fru (Sex determination protein fruitless) in Drosophila melanogaster

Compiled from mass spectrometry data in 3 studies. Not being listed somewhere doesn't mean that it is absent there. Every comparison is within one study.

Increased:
heterozygous dilp1 mutation vs mtDNA mutator alone [whole third instar Drosophila melanogaster larvae]: 1.6x (n=4)
Fl(2)d knockdown vs lacZ control knockdown [Drosophila S2R+ cells]: quantified only in Fl(2)d knockdown (n=4)

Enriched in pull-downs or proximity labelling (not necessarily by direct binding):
Nxf2-HA pull-down vs untagged control [anti-HA pull-downs from Drosophila melanogaster]: 8.2x (n=2)